## Srpra, Signal recognition particle receptor subunit alpha in Rattus norvegicus [Q3KRC3]

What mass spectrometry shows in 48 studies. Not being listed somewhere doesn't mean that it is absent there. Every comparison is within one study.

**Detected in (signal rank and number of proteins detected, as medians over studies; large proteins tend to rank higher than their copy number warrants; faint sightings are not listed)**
- submandibular gland — rank 320 of 4700 (1 study)
- Sertoli cells — rank 450 of 4400 (1 study)
- prostate — rank 450 of 3900 (1 study)
- heart primordium — rank 980 of 7200 (1 study)
- INS-1 cells — rank 880 of 5000 (1 study)
- primitive heart tube — rank 1100 of 7100 (1 study)
- INS-1E cells — rank 1100 of 6300 (2 studies, 850 to 1300)
- neurointermediate lobe of pituitary — rank 1200 of 7000 (1 study)
- cardiomyocyte-neuron co-culture — rank 790 of 2500 (1 study)
- spermatids — rank 1100 of 4200 (1 study)
- spermatocytes — rank 1200 of 4300 (1 study)
- cultured neuronal cells — rank 1500 of 6300 (1 study)
- liver — rank 1100 of 3600 (6 studies, 520 to 1700)
- astrocytes — rank 1300 of 3700 (1 study)
- left atrium — rank 1600 of 5600 (1 study)
- kidney tubules — rank 1700 of 5900 (1 study)
- glomerulus — rank 1800 of 6200 (1 study)
- right atrium — rank 1800 of 5700 (1 study)
- bone marrow mesenchymal stromal cells — rank 2000 of 7300 (1 study)
- NR8383 cells — rank 1900 of 6000 (1 study)
- heart — rank 1900 of 5700 (2 studies, 1500 to 2300)
- cardiac fibroblasts — rank 1300 of 2800 (1 study)
- thymus — rank 1600 of 3800 (1 study)
- atrial cardiomyocytes — rank 1700 of 4400 (1 study)
- frontal cortex — rank 2100 of 6700 (1 study)
- biotube graft — rank 1000 of 1600 (1 study)
- PC12 cells — rank 1600 of 3600 (1 study)
- left ventricle — rank 2000 of 5400 (1 study)
- RCS cells — rank 1700 of 3400 (1 study)
- right ventricle — rank 2100 of 5300 (1 study)
- skeletal muscle — rank 1800 of 3400 (1 study)
- lung — rank 2600 of 7600 (2 studies, 1900 to 3300)
- cardiomyocytes — rank 1800 of 3500 (2 studies, 1100 to 2600)
- brain — rank 2500 of 5700 (2 studies, 990 to 3900)
- spinal cord — rank 3100 of 6900 (2 studies, 2400 to 3800)
- heart left ventricle — rank 2300 of 3400 (3 studies, 1400 to 2700)
- cortical neurons — rank 2800 of 4700 (1 study)
- hippocampus — rank 3500 of 6800 (4 studies, 2700 to 5600)
- cerebellum molecular layer — rank 3400 of 5100 (1 study)
- cerebellar white matter — rank 3300 of 4900 (1 study)
- testis — rank 3700 of 5600 (1 study)

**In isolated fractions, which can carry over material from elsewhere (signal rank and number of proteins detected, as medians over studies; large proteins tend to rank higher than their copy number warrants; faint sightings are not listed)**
- INS-1E cells, membranes — rank 530 of 9300 (1 study)
- liver, microsomes — rank 420 of 5400 (1 study)
- right ventricle, mitochondria — rank 720 of 2500 (1 study)
- frontal cortex, synaptosomes — rank 1700 of 6700 (1 study)
- INS-1E cells, nucleus — rank 2400 of 9300 (1 study)

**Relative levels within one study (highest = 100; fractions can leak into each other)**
- skeletal muscle 100, lung 42, testis 36, kidney 32
- fractions of INS-1E cells: membranes 100, whole 35, nucleus 16, cytoplasm 1

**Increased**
- liver of adult female Wistar rats | pregnancy (day 18 of gestation) vs non-pregnant | 1.7x (n=7)

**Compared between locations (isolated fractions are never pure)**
- Rattus norvegicus INS-1E cells | cytoplasm vs total lysate | 59x lower (n=3)
- Rattus norvegicus INS-1E cells | membrane fraction vs total lysate | 2.3x higher (n=3)
- Rattus norvegicus INS-1E cells | nucleus vs total lysate | 2.3x lower (n=3)
- Rattus norvegicus | leg muscle vs kidney | 3.3x higher (n=4)